**Apalutamide versus vehicle in human VCaP prostate cancer cells: protein changes**

VCaP is a human prostate cancer cell line that carries the TMPRSS2-ERG fusion and grows in response to androgens. Apalutamide is a non-steroidal androgen receptor antagonist that stops the receptor from binding androgen, entering the nucleus and activating its target genes. These cells were treated with apalutamide and compared with vehicle-treated cells.

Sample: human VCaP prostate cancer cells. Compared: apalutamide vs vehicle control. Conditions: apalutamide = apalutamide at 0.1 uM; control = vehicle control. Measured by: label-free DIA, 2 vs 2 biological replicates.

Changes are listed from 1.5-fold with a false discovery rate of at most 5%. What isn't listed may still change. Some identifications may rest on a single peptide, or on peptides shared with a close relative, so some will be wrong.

Of 5185 proteins tested, 2 were higher and 10 lower in “apalutamide” than in “control”.

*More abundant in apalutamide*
TK1 (Thymidine kinase, cytosolic): 1.7-fold, 2/2 agree; RRM2 (Ribonucleoside-diphosphate reductase subunit M2): 1.6-fold, 2/2 agree.

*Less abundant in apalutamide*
CST2 (Cystatin-SA): 4.8-fold, 2/2 agree; MGP (Matrix Gla protein): 3.3-fold, 2/2 agree; NPY (Pro-neuropeptide Y): 3-fold, 2/2 agree; THBS1 (Thrombospondin-1): 2.2-fold, 2/2 agree; ITM2A (Integral membrane protein 2A): 2.1-fold, 2/2 agree; IGFBP3 (Insulin-like growth factor-binding protein 3): 2-fold, 2/2 agree; TMPRSS2 (Transmembrane protease serine 2): 2-fold, 2/2 agree; PLPP1 (Phospholipid phosphatase 1): 1.8-fold, 2/2 agree; HMGCS1/HMGCS2 (Hydroxymethylglutaryl-CoA synthase, cytoplasmic): 1.5-fold, 2/2 agree; FDPS (Farnesyl pyrophosphate synthase): 1.5-fold, 2/2 agree.

The decreased proteins include classic androgen-induced products such as TMPRSS2, NPY, cystatin-SA and matrix Gla protein. This is the expected signature of blocked androgen receptor signalling, and because the TMPRSS2 promoter drives ERG in the fusion, ERG expression in these cells is also androgen-dependent. Part of the same decrease is also seen in cells treated with the ERG inhibitor or abiraterone alone, which may reflect partial dampening of the androgen pathway by those drugs.